**Bacteroides thetaiotaomicron BT_1205 – Putative ATPase, AAA family [Q8A8G2]**

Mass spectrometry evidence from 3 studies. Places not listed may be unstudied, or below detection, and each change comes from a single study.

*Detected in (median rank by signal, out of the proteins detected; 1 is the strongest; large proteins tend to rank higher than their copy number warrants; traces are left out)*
cultured cells  rank 1100 of 2000 (3 studies, 970 to 1200)
cultured cells (Bacteroides thetaiotaomicron with Agathobacter rectalis)  rank 1100 of 2000 (1 study)

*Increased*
whole cells of Bacteroides thetaiotaomicron VPI-5482 | BT1221 (G6PDH) deletion vs wild type | 1.5-fold (n=6)